Semaphorin-4C (Sema4c), Mus musculus

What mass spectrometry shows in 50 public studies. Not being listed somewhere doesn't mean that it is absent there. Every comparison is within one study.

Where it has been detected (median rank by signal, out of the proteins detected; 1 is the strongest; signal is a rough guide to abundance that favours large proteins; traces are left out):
calvarial osteoblasts — no. 740 of 4800 (1 study)
ML-1 cells — no. 1900 of 7000 (1 study)
cancer-associated fibroblasts — no. 1900 of 5500 (1 study)
cortical neurons — no. 2300 of 6500 (2 studies, 1500 to 3000)
primary myoblasts — no. 2100 of 4100 (1 study)
muscle stem cells — no. 2900 of 6900 (1 study)
cardiac outflow tract — no. 2800 of 6200 (1 study)
IMG microglial cells — no. 3200 of 7300 (1 study)
E0771 cells — no. 2900 of 6000 (1 study)
embryonic cerebral cortex — no. 3200 of 6200 (2 studies, 2200 to 4200)
MutuDC cells — no. 3400 of 6400 (1 study)
B16-F10 cells — no. 3700 of 7400 (1 study)
embryonic fibroblasts — no. 4000 of 7300 (2 studies, 2800 to 5100)
kidney glomerulus — no. 4500 of 8800 (1 study)
posterior presomitic mesoderm — no. 4200 of 7400 (1 study)
somites — no. 4300 of 7500 (1 study)
mast cells — no. 4100 of 6600 (1 study)
anterior presomitic mesoderm — no. 4600 of 7500 (1 study)
glomeruli — no. 5300 of 9700 (1 study)
embryo head — no. 4700 of 7400 (1 study)
CD8+ T cells — no. 4600 of 6800 (1 study)
C2C12 cells — no. 4900 of 7200 (1 study)
brain — no. 5500 of 7800 (3 studies, 3700 to 6900)
kidney — no. 6000 of 8700 (2 studies, 4600 to 7300)
striatum — no. 6100 of 8800 (1 study)
primary neurons — no. 6400 of 9200 (1 study)

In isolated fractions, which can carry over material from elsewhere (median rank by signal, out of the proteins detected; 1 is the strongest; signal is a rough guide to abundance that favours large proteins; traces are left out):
dermal microvascular endothelial cells, extracellular vesicles — no. 450 of 3300 (1 study)
B16-F1R2 cells, extracellular vesicles — no. 370 of 1500 (1 study)
small intestinal epithelial cells, membranes — no. 840 of 6400 (1 study)
brain endothelial cells, extracellular vesicles — no. 740 of 4900 (1 study)
B16-F10 cells, extracellular vesicles — no. 450 of 1500 (1 study)
mesothelial cells, membranes — no. 920 of 6000 (1 study)

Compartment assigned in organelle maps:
plasma membrane (UniProt gives postsynaptic density membrane and cytoplasmic vesicle) — cortical neurons, primary neurons

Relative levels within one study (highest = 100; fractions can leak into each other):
fractions of neural stem cells: nucleus 100, whole 41, cytosol 23
fractions of 4T1 cells: motile vesicles 100, 2800 g pellet 81, small extracellular vesicles 53, blebbisomes 31, down to large extracellular vesicles 27

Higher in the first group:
Compound 27 Elovl1 inhibitor (7 days) vs vehicle, in membrane fraction of bone marrow cells from INR leukemic mice co-cultured with bone marrow endothelial cells: 1.7× (n=3)
CD3/CD28 activation for 24 h vs non-stimulated, empty vector, in primary CD4+ T cells from mice transduced with an empty vector: 2.2× (n=4)
CD3/CD28 activation for 48 h vs non-stimulated, empty vector, in primary CD4+ T cells from mice transduced with an empty vector: 2.3× (n=4)
48 h of epiblast-like cell induction vs untreated, in mouse embryonic stem cells (E14TG2a) differentiated towards epiblast-like cells: quantified only in 48 h (n=4)
120 h vs 0 h, in mouse embryonic stem cell-derived gastruloids: quantified only in 120 h (n=3)
MARCH1 overexpression vs control vector, in cell-surface proteins captured from mouse M1 myeloid leukemia cells: 1.9× (n=5)
E17 vs E15.5, in polysome fraction from neocortex of CD-1 mice: 1.7× (n=3)
DMXAA (4 h) vs DMSO, in serum-free conditioned medium of mouse RAW264.7 macrophage cells: 1.8× (n=3)
HDAC1 knockout vs wild type, under classical Th2 polarisation, in in vitro polarised CD4+ T cells from spleen and lymph nodes of mice: 2.5× (n=4)

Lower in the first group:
4 weeks vs 1 week of age, in brain of C57BL/6J mice: 3.2× (n=9)
CpG vs mock, in MutuDC dendritic cell line from mouse: 4.1× (n=3)
BB94 vs DMSO, in conditioned medium of cultured pancreatic cancer cells derived from KPCP mouse tumors: quantified only in DMSO (n=3)
pathogenic Th2 (TSLP + anti-GITR) vs classical Th2 polarisation, in HDAC1 knockout cells, in in vitro polarised CD4+ T cells from spleen and lymph nodes of mice: 1.9× (n=4)

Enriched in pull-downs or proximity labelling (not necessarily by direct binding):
FZD4-BioID pull-down vs GFP-BioID pull-down, in streptavidin pull-downs of V5-FZD4-BioID from mouse bEnd.3 brain endothelial cells vs streptavidin pull-downs of GFP-BioID from mouse bEnd.3 brain endothelial cells: 31× (n=2)

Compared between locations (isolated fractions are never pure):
MoVes vs small EVs, in extracellular vesicles from mouse 4T1 breast cancer cells: 2× higher (n=3)
MoVes vs large EVs, in extracellular vesicles from mouse 4T1 breast cancer cells: 3.2× higher (n=3)
cTECs vs mTECs, in Mus musculus: 1.7× lower (n=3)
nucleus vs whole cell input, in mouse neural stem cells: 2.3× higher (n=4)
nucleus vs cytosol, in mouse neural stem cells: 3.2× higher (n=4)

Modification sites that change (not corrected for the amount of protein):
S718 phosphorylation (Q64151): MEK inhibitor vs DMSO, in mouse Ba/F3 pro-B cells expressing JAK2 V617F: quantified only in DMSO (n=4)
S718 phosphorylation (Q64151): quizartinib (1.5 h) vs untreated, in mouse Ba/F3 cells expressing FLT3-ITD with the insertion in the juxtamembrane domain: 1.8× lower (n=4)
S718 phosphorylation (Q64151): quizartinib (24 h) vs untreated, in mouse Ba/F3 cells expressing FLT3-ITD with the insertion in the juxtamembrane domain: 4× lower (n=4)
S761 and/or S773 phosphorylation (Q64151): Ybx1 shRNA knockdown vs non-targeting shRNA, in mouse Ba/F3 pro-B cells expressing JAK2 V617F: 1.7× lower (n=4)
Y790 phosphotyrosine (Q64151): Fgfr2 lacking exon 18 vs full-length Fgfr2, in mouse NMuMG mammary epithelial cells stably expressing the indicated construct: 2.3× higher (n=3)